## IFT81, Intraflagellar transport protein 81 homolog in Homo sapiens

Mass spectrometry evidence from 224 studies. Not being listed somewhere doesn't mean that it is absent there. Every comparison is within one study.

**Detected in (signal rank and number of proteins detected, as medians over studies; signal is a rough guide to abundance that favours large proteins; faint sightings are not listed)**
  testis  #610 of 5700 (1 study)
  nasal epithelium ALI culture  #840 of 4300 (1 study)
  nasal epithelium ALI culture (Homo sapiens with Severe acute respiratory syndrome coronavirus 2)  #900 of 4300 (1 study)
  embryoid bodies  #1400 of 7200 (1 study)
  A549 cells (Homo sapiens with Simian adenovirus Y25 with Severe acute respiratory syndrome coronavirus 2)  #1400 of 6400 (1 study)
  bronchoalveolar lavage fluid  #1600 of 4600 (1 study)
  prostate tumor orthograft (Homo sapiens with Mus musculus)  #1300 of 3100 (1 study)
  mesangial cells  #1900 of 6800 (1 study)
  foreskin fibroblasts  #2100 of 7200 (1 study)
  VCaP cells  #2200 of 7100 (1 study)
  iPSC-derived neural cells  #2400 of 8300 (1 study)
  urothelial cells  #2300 of 7500 (1 study)
  Mast97 cells  #2500 of 8700 (1 study)
  urothelial cells (Homo sapiens with BK polyomavirus)  #2300 of 7500 (1 study)
  lung tumor  #2300 of 6800 (2 studies, 1300 to 3200)
  Hs 578T cells  #2100 of 5500 (1 study)
  honeycomb cyst airway  #1700 of 3500 (1 study)
  air-liquid interface bronchial epithelial cultures (Homo sapiens with Rhinovirus C)  #1300 of 1900 (1 study)
  small airway  #1500 of 2600 (1 study)
  bronchial epithelial cells  #1800 of 3700 (1 study)
  mammary xenograft tumor (Homo sapiens with Mus musculus)  #2700 of 8100 (1 study)
  renal proximal tubular epithelial cells  #2600 of 7500 (1 study)
  iPSC-derived neuronal cells  #2700 of 7600 (1 study)
  MAST109 cells  #2900 of 8700 (1 study)
  A549-ACE2 cells  #2400 of 6300 (1 study)
  KCNR cells  #2900 of 8700 (1 study)
  renal proximal tubular epithelial cells (Homo sapiens with BK polyomavirus)  #2700 of 7500 (1 study)
  T-REx-293 cells  #3000 of 8900 (1 study)
  MD55A3 cells  #2800 of 7700 (1 study)
  articular chondrocytes  #2800 of 7200 (1 study)
  TIG-3 cells  #2800 of 6700 (1 study)
  stem cell-derived islets  #2300 of 4700 (1 study)
  A549-ACE2 cells (Homo sapiens with Severe acute respiratory syndrome coronavirus 2)  #2800 of 6300 (1 study)
  BT-549 cells  #3000 of 7200 (2 studies, 1800 to 4200)
  A431 cells  #3200 of 7900 (1 study)
  cerebral organoids  #3100 of 7300 (2 studies, 3000 to 3100)
  COR-L24 cells  #3400 of 8500 (1 study)
  breast tumor  #2500 of 4600 (1 study)
  colorectal cancer organoids  #2900 of 6200 (1 study)
  CHME3 cells  #2300 of 3800 (1 study)
  A549-hACE2 cells (Homo sapiens with Severe acute respiratory syndrome coronavirus 2)  #3000 of 6700 (1 study)
  A549-hACE2 cells  #3000 of 6700 (1 study)
  fibroblasts (Homo sapiens with Murine respirovirus)  #3200 of 7300 (1 study)
  kidney tubular epithelial cells  #3600 of 9200 (1 study)
  retinal pigment epithelium  #3100 of 7100 (1 study)
  cancer cell lines  #3100 of 6900 (2 studies, 1900 to 4400)
  Flp-In 293 cells  #3300 of 7700 (1 study)
  fibroblasts  #3200 of 7300 (1 study)
  oral squamous cell carcinoma  #2600 of 4600 (1 study)
  PANC-1 cells  #3600 of 8400 (1 study)
  HT-29 cells  #3800 of 9100 (3 studies, 3100 to 6000)
  sperm  #2800 of 5000 (4 studies, 2400 to 3100)
  KM12L4a cells  #3000 of 5600 (1 study)
  HaCaT cells (Homo sapiens with Human alphaherpesvirus 1)  #3100 of 5800 (1 study)
  brain organoids (Homo sapiens with Oropouche virus)  #3000 of 5200 (1 study)
  mammary epithelial and breast cancer cell lines  #2700 of 4300 (1 study)
  A375 cells  #3400 of 6800 (5 studies, 2600 to 5200)
  SH-SY5Y cells  #3900 of 8600 (8 studies, middle half 3200 to 4700)
  ARPE-19 cells  #3800 of 8300 (1 study)
  LNCaP AI cells  #3500 of 6700 (1 study)
  cortical organoids  #3000 of 4800 (1 study)
  valve interstitial cells  #3800 of 7600 (1 study)
  T-ALL cells  #3700 of 7500 (1 study)
  SW620 cells  #3900 of 7900 (1 study)
  pericytes (Homo sapiens with Severe acute respiratory syndrome coronavirus 2)  #3600 of 6500 (1 study)
  U2OS cells  #3500 of 6000 (2 studies, 2000 to 5000)
  OECM-1 cells  #3700 of 6700 (1 study)
  neural progenitor cells  #3900 of 7300 (3 studies, 3200 to 4000)
  MRC-5 cells  #3500 of 5900 (1 study)
  HAP1 cells  #3900 of 7400 (6 studies, 2300 to 6100)
  pericytes (Homo sapiens with Human immunodeficiency virus 1 with Severe acute respiratory syndrome coronavirus 2)  #3700 of 6500 (1 study)
  K029A cells  #3800 of 6600 (1 study)
  embryonic stem cells  #4500 of 9300 (2 studies, 3800 to 5100)
  Ewing sarcoma cells  #4000 of 7300 (1 study)
  MOLT-4 cells  #3600 of 6100 (1 study)
  A549 cells  #4000 of 7300 (15 studies, middle half 3600 to 4700)
  D283 Med cells  #4600 of 9600 (1 study)
  RKO cells  #4000 of 7100 (2 studies, 3800 to 4100)
  NCI-H2030 cells  #4200 of 7900 (1 study)
  Flp-In T-REx 293 cells  #4300 of 8300 (1 study)
  HFFF-TERT fibroblasts (Homo sapiens with human cytomegalovirus)  #4100 of 7300 (1 study)
  iPSC-derived astrocytes  #3700 of 6100 (2 studies, 3600 to 3800)
  MRC-5 cells (Homo sapiens with Simian adenovirus Y25 with Severe acute respiratory syndrome coronavirus 2)  #3700 of 5900 (1 study)
  KBM-7 cells  #4200 of 7500 (1 study)
  MCF7 and T47D cells  #4100 of 7400 (1 study)
  MIA PaCa-2 cells  #3900 of 6500 (2 studies, 3300 to 4500)
  HCT116 cells  #4300 of 7800 (5 studies, 3400 to 5500)
  pericytes  #3900 of 6500 (1 study)
  mesenchymal stem cells  #4000 of 6900 (2 studies, 2900 to 5200)
  HFFF2 cells  #4000 of 6700 (1 study)
  synovial membrane  #4100 of 7000 (1 study)
  differentiated neural progenitor cells  #3800 of 5900 (1 study)
  T47D cells  #3700 of 5800 (2 studies, 3100 to 4300)
  iPSC-derived astrocytes (Homo sapiens with JC polyomavirus)  #4300 of 7600 (1 study)
  MDA-MB-231 cells  #4100 of 7000 (9 studies, middle half 4000 to 5300)
  BLM cells  #4400 of 7700 (1 study)
  HEK293T cells  #4300 of 7300 (12 studies, middle half 3100 to 4900)
  MDA-MB-468 cells  #5200 of 11000 (1 study)
  cultured breast cell line  #4200 of 6900 (1 study)
  induced neurons  #4500 of 8000 (2 studies, 2400 to 6700)
  BT-20 cells  #4600 of 8100 (1 study)
  HEK293 cells  #4400 of 7200 (15 studies, middle half 3500 to 5100)
  22Rv1 cells  #4400 of 7300 (1 study)
  DAOY cells  #4300 of 7000 (1 study)
  K562 cells  #4500 of 7500 (1 study)
  SUM159PT cells  #4100 of 6400 (2 studies, 3800 to 4400)
  KM12SM cells  #4300 of 6700 (1 study)
  telencephalic organoids  #4000 of 5900 (1 study)
  MEL202 R625G-DEG cells  #4600 of 7900 (1 study)
  cervical squamous cell carcinoma cells  #4200 of 6300 (1 study)
  HaCaT cells  #4800 of 8400 (3 studies, 3200 to 6700)
  A549 cells (Homo sapiens with Influenza A virus)  #4900 of 8800 (2 studies, 4600 to 5300)
  SK-MEL-2 cells  #4700 of 8000 (1 study)
  SW480 cells  #4700 of 7900 (3 studies, 3900 to 5400)
  cancer-associated fibroblasts  #4200 of 6400 (1 study)
  HFFF-TERT fibroblasts (Homo sapiens with Human betaherpesvirus 5)  #4500 of 7000 (2 studies, 4200 to 4700)
  lentoid bodies  #5000 of 8700 (1 study)
  MCF7 cells  #4500 of 6900 (9 studies, middle half 1600 to 5100)
  HUVEC  #4400 of 6500 (1 study)
  hESC-derived organoids  #4600 of 7200 (1 study)
  THP-1 macrophages  #4600 of 7100 (1 study)
  SNU-C5 cells (Homo sapiens with Escherichia coli)  #5200 of 9100 (1 study)
  SNU-C5 cells  #4900 of 8000 (1 study)
  HMy2.C1R cells  #4800 of 7700 (1 study)
  LNCaP cells  #4800 of 7600 (2 studies, 4200 to 5300)
  melanoma cells  #4800 of 7400 (1 study)
  iPSC-derived cardiomyocytes  #5100 of 8600 (2 studies, 3100 to 7200)
  HEK293 Flp-In cells  #5100 of 8400 (1 study)
  THP-1 macrophages (Homo sapiens with Vaccinia virus)  #4700 of 7200 (1 study)
  SK-MEL-28 cells  #5800 of 11000 (1 study)
  Calu-3 cells (Homo sapiens with Severe acute respiratory syndrome coronavirus 2)  #4900 of 7500 (2 studies, 4700 to 5100)
  PC-3 cells  #4800 of 7200 (4 studies, 3300 to 6000)
  SK-MEL-147 cells  #5000 of 8000 (1 study)
  NCI-H660 cells  #5500 of 9500 (1 study)
  Ishikawa cells  #4700 of 6800 (1 study)
  prefrontal cortex  #5300 of 8500 (1 study)
  1BR3-hTERT cells  #4900 of 7400 (1 study)
  induced pluripotent stem cells  #5100 of 8000 (5 studies, 2000 to 5600)
  prostate cancer organoids  #4900 of 7100 (1 study)
  CD34+ hematopoietic stem/progenitor cells  #4900 of 7000 (1 study)
  EBC-1 cells  #4900 of 7100 (1 study)
  GAMG cells  #5000 of 7400 (1 study)
  iPSC-derived retinal pigment epithelium  #5100 of 7600 (1 study)
  293T cells (Homo sapiens with Severe acute respiratory syndrome coronavirus 2)  #5200 of 7600 (1 study)
  Huh7 cells  #5900 of 9500 (2 studies, 4800 to 7000)
  293T cells  #5200 of 7600 (1 study)
  NCI-H1975 cells  #5400 of 7900 (1 study)
  NALM-6 cells  #5500 of 8100 (1 study)
  LS1034 cells  #5400 of 7900 (1 study)
  IMR-90 cells  #5900 of 8800 (1 study)
  prostate cancer cells  #6100 of 9600 (1 study)
  HT-1080 cells  #5900 of 8900 (1 study)
  iPSC-derived dopaminergic neurons  #6000 of 8800 (1 study)
  LS180 cells  #6800 of 11000 (1 study)
  Merkel cell carcinoma xenograft tumor (Homo sapiens with Mus musculus)  #7000 of 11000 (1 study)

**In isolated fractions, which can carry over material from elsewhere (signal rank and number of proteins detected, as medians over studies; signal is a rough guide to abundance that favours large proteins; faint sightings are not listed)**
  ARPE-19 cells, extracellular vesicles  #230 of 1700 (1 study)

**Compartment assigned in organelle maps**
  nucleus (UniProt gives cell projection and cilium)  CFBE41o- cells

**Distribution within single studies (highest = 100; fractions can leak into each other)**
  T47D cells 100, MDA-MB-157 cells 91, HCC1419 cells 86, CAL-51 cells 70, down to HCC38 cells 34
  induced pluripotent stem cells 100, HT-29 cells 86, RKO cells 52
  MOLT-14 cells 100, MOLT-3 cells 85, MHH-CALL-2 cells 74, RPMI-8402 cells 72, down to NALL-1 cells 23
  COR-L24 cells 100, KYSE-270 cells 9, TT cells 7
  HEK293T cells 100, RPE1 cells 60, HCT116 cells 40, U2OS cells 35
  A431 cells 100, NCI-H2030 cells 51, BLM cells 46, SK-MEL-2 cells 41, down to Jurkat cells 18
  Huh-6 cells 100, SNU-182 cells 99, HLF cells 92, PH5CH cells 91, down to Hep3B cells 1

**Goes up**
  EBV infection (4 days) vs uninfected — primary B cells isolated from human peripheral blood and cultured — 2.2× (n=3)
  EBV infection (7 days) vs uninfected — primary B cells isolated from human peripheral blood and cultured — 2.8× (n=3)
  EBV infection (14 days) vs uninfected — primary B cells isolated from human peripheral blood and cultured — 2.9× (n=3)
  EBV infection (28 days) vs uninfected — primary B cells isolated from human peripheral blood and cultured — 3× (n=3)
  FBL knockdown vs scrambled control, 48 h — cultured human cells — 1.4× (n=3)
  FBL knockdown vs scrambled control, 96 h — cultured human cells — 1.6× (n=3)
  embryoid bodies vs iPSCs — embryoid bodies differentiated from human hi12 iPSCs vs human hi12 induced pluripotent stem cells — 1.4× (n=3)
  embryoid body differentiation vs undifferentiated stem cells — embryoid bodies differentiated from human H9 embryonic stem cells vs human H9 embryonic stem cells — 1.6× (n=3)
  polychromatophilic stage vs late basophilic stage — FACS-sorted erythroid cells from in vitro differentiation of human CD34+ hematopoietic stem and progenitor cells — 2× (n=4)
  passage 0 vs day 17 of differentiation — human induced pluripotent stem cells differentiated into keratinocytes in culture — 1.6× (n=5)
  chronic BRAF-inhibitor resistant vs parental, both DMSO-treated — human K029A melanoma cells — 1.6× (n=3)
  large cell neuroendocrine carcinoma vs adenocarcinoma — early-stage non-small cell lung cancer tumours — 1.3× (n=10)
  hydroxychloroquine vs water control — human MIA PaCa-2 pancreatic cancer cells — quantified only in HCQ (n=3)
  PC3 prostate cancer cells vs benign RWPE-1 cells, both in MEM — human PC3 prostate cancer cells vs human RWPE-1 benign prostate epithelial cells — 1.6× (n=3)
  day 8 vs day 0 of neuronal induction, 2D culture — human ReNcell neural stem cells differentiated into neurons — 1.4× (n=2)
  differentiated vs undifferentiated, wild type — human SH-SY5Y neuroblastoma cells — 2× (n=3)
  4 days vs 0 min of differentiation — human pluripotent stem cells differentiating into cerebral organoids — 1.4× (n=4)
  8 days vs 0 min of differentiation — human pluripotent stem cells differentiating into cerebral organoids — 1.4× (n=4)

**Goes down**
  CR-1-31-B (10 nM, 36 h) vs DMSO — human A375 melanoma cells — 2× (n=4)
  osteogenic induction for 14 days vs growth medium (day 0), mock control cells — human ASC/TERT1 adipose-derived mesenchymal stem cells carrying an empty vector — 3.3× (n=3)
  covalent PIN1 inhibitor CL41 vs DMSO — cultured human cells — 1.3× (n=2)
  STIL vs FOXJ1-negative epithelium — laser-microdissected epithelial cells from human fallopian tube lesions and high-grade serous carcinoma — 1.8× (n=8)
  invasive carcinoma vs FOXJ1-negative epithelium — laser-microdissected epithelial cells from human fallopian tube lesions and high-grade serous carcinoma — 2.3× (n=6)
  chronic heat stress 39 °C for 4 days vs 37 °C, wild type — human HEK293T cells — 1.5× (n=3)
  narciclasine (24 h) vs DMSO — human HMC3 microglial cells — 1.8× (n=3)
  day 1 vs day 0 of neuronal differentiation — H9 human embryonic stem cells differentiating into induced neurons by NGN2 induction — 1.5× (n=2)
  day 2 vs day 0 of neuronal differentiation — H9 human embryonic stem cells differentiating into induced neurons by NGN2 induction — 1.4× (n=2)
  day 3 of neuronal differentiation vs undifferentiated iPSCs — human KOLF2.1J iPSCs differentiated into neurons in culture — 1.6× (n=5)
  day 7 of neuronal differentiation vs undifferentiated iPSCs — human KOLF2.1J iPSCs differentiated into neurons in culture — 2.2× (n=5)
  day 14 of neuronal differentiation vs undifferentiated iPSCs — human KOLF2.1J iPSCs differentiated into neurons in culture — 2.3× (n=5)
  day 21 of neuronal differentiation vs undifferentiated iPSCs — human KOLF2.1J iPSCs differentiated into neurons in culture — 2.5× (n=5)
  day 28 of neuronal differentiation vs undifferentiated iPSCs — human KOLF2.1J iPSCs differentiated into neurons in culture — 1.9× (n=5)
  day 11 of differentiation vs day 0 iPSCs — human Ff-I01 iPSCs differentiated into hepatocyte-like cells in 2D culture — 1.4× (n=3)
  day 13 of differentiation vs day 0 iPSCs — human Ff-I01 iPSCs differentiated into hepatocyte-like cells in 2D culture — 1.8× (n=3)
  day 17 of differentiation vs day 0 iPSCs — human Ff-I01 iPSCs differentiated into hepatocyte-like cells in 2D culture — 3× (n=2)
  day 21 of differentiation vs day 0 iPSCs — human Ff-I01 iPSCs differentiated into hepatocyte-like cells in 2D culture — 1.9× (n=3)
  10 nM R1881 vs ethanol vehicle — human LNCaP cells grown in charcoal-stripped serum medium — 1.6× (n=3)
  tamoxifen-resistant (TAMR) vs parental, both serum-starved and unstimulated — human MCF7 breast cancer cells — 1.6× (n=3)
  IFN-γ (48 h) vs no IFN-γ, both with negative control siRNA — human NCI-H1944 lung adenocarcinoma cells — 1.3× (n=3)
  day 59 duct-like organoids vs day 13 pancreatic progenitors — pancreatic cells differentiated in vitro from human embryonic stem cell line HUES8 — 1.4× (n=3)
  5 uM brequinar (7 days) vs DMSO — human PaTu-8902 pancreatic cancer cells — 1.5× (n=3)
  5 uM brequinar (24 h) vs DMSO — human PaTu-8988T pancreatic cancer cells — 1.3× (n=3)
  10 µM TBBPS vs DMSO (8 days) — in vitro differentiated human SGBS adipocytes — 1.9× (n=4)
  100 mM ethanol for 48 h vs untreated — human VL-17A cells (HepG2 derivative overexpressing alcohol dehydrogenase and CYP2E1) — 1.6× (n=5)

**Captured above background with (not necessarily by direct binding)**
  FAME immunoprecipitation vs negative control immunoprecipitation — immunoprecipitates from human HEK293 cells expressing mouse FAME — quantified only in FAME IP (n=6)
  PSMC2-BirA* pull-down vs BirA* alone — streptavidin pull-downs from human HEK293T (Flp-In T-REx 293) cells with tetracycline-induced expression of the biotin ligase BirA*, grown with biotin — 3.8× (n=4)
  FLAG-TTC30A pull-down vs untagged Cas9 control pull-down — anti-FLAG pull-downs from human HEK293T cells — 420× (n=6)
  FLAG-TTC30B pull-down vs untagged Cas9 control pull-down — anti-FLAG pull-downs from human HEK293T cells — 79× (n=6)
  FLAG-TTC30A pull-down vs untagged control — anti-FLAG pull-downs from human HEK293T cells, serum starved for 16 h — 460× (n=6)
  FLAG-TTC30B pull-down vs untagged control — anti-FLAG pull-downs from human HEK293T cells, serum starved for 16 h — 67× (n=6)
  LCA5 pull-down vs RAF1 control pull-down, in Cas9 control cells — Strep/FLAG-tag pull-downs from human HEK293T cells — 750× (n=4)
  IFT88 pull-down vs RAF1 control pull-down, in Cas9 control cells — Strep/FLAG-tag pull-downs from human HEK293T cells — 160× (n=4); this study has 3 more such comparisons
  TTC30A wild type pull-down vs RAF1 control pull-down — Strep-Tactin pull-downs from human HEK293T cells transiently transfected with Strep/FLAG-tagged bait — 110× (n=6)
  TTC30B wild type pull-down vs RAF1 control pull-down — Strep-Tactin pull-downs from human HEK293T cells transiently transfected with Strep/FLAG-tagged bait — 44× (n=6)
  TTC30A wild type pull-down vs control-transfected cells — Strep-Tactin pull-downs from human HEK293T cells — 200× (n=6)
  TTC30B wild type pull-down vs control-transfected cells — Strep-Tactin pull-downs from human HEK293T cells — 42× (n=6)
  V5-CT45 pull-down vs V5 alone — anti-V5 pull-downs from human OVCAR5 ovarian cancer cells — quantified only in OVCAR5 V5-CT45 (n=3)

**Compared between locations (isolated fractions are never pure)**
  FOXJ1-positive vs FOXJ1-negative epithelium — laser-microdissected epithelial cells from human fallopian tube lesions and high-grade serous carcinoma — 3× higher (n=25)
  RKO cells vs iPSCs — Homo sapiens — 1.9× lower (n=3)

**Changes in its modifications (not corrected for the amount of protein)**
  S176 phosphorylation (Q8WYA0): SCF (30 min) vs untreated — human skin-derived mast cells cultured from skin — 2× lower (n=3)
  S176 phosphorylation (Q8WYA0): SCF (30 min) vs untreated — human skin-derived mast cells cultured from foreskin tissue — 2× lower (n=3)